Oryza sativa Os07g0129200 Os07g0129200 protein [A0A0N7KMW0]

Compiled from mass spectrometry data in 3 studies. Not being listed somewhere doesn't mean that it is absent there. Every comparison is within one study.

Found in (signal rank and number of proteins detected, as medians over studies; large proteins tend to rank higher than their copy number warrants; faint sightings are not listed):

seedling; no. 1700 of 4200 (1 study)
leaf; no. 2800 of 7700 (2 studies, 460 to 5100)

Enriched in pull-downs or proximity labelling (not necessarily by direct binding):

pull-downs from native extracts of 2-week-old rice seedlings; pull-down from GPX1-overexpressing line vs wild type: 2.9x (n=3)